== Histone deacetylase HDAC1 (HDAC1), Drosophila melanogaster ==

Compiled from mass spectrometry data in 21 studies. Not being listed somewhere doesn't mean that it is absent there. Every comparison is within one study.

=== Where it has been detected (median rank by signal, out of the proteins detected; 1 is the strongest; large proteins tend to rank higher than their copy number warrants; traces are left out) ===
- preblastoderm embryo extract  no. 500 of 2500 (1 study)
- S2R+ cells  no. 710 of 4200 (1 study)
- S2 cells (Drosophila melanogaster with Cricket paralysis virus)  no. 610 of 1400 (1 study)
- S2 cells  no. 660 of 1400 (1 study)
- embryo  no. 800 of 1600 (1 study)
- prepupa  no. 1900 of 6900 (1 study)
- head  no. 1700 of 5300 (3 studies, 1600 to 2000)
- midgut  no. 1500 of 2400 (1 study)
- whole body  no. 2400 of 4900 (2 studies, 2200 to 2600)
- larva  no. 3000 of 5100 (2 studies, 2600 to 3400)
- testis  no. 3400 of 5700 (1 study)

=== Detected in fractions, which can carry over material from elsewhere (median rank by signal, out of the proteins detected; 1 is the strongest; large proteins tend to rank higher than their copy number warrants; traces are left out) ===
- embryo, nuclear matrix  no. 130 of 1300 (1 study)
- embryo, nucleus  no. 250 of 3600 (1 study)
- L2-4 cells, final pellet  no. 420 of 3300 (1 study)
- Kc167 cells, nucleus  no. 710 of 3600 (1 study)
- L2-4 cells, soluble nuclear extract  no. 910 of 3800 (1 study)
- L2-4 cells, chromatin  no. 920 of 3400 (1 study)
- S2 cells, lipid droplets  no. 1200 of 4100 (1 study)

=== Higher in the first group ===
- P. entomophila infection (16 h) vs uninfected, in dissected guts of adult female Drosophila melanogaster: 2-fold (n=5)

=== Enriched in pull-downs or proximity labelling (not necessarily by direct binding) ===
- H2A.Z-FlagHA pull-down vs control pull-down, in anti-FLAG pull-downs from Drosophila melanogaster ovaries: quantified only in H2A.Z bait (n=3)
- anti-dCoREST pull-down vs IgG control, in anti-dCoREST pull-downs from nuclear extracts of Drosophila melanogaster S2 cells: 82-fold (n=4)
- hangover-FLAG anti-FLAG IP vs untagged control anti-FLAG IP, in nuclear extracts of Drosophila S2 cells: 9.7-fold (n=3)
- hangover-GFP anti-GFP IP vs untagged control anti-GFP IP, in nuclear extracts of Drosophila S2 cells: 9.8-fold (n=3)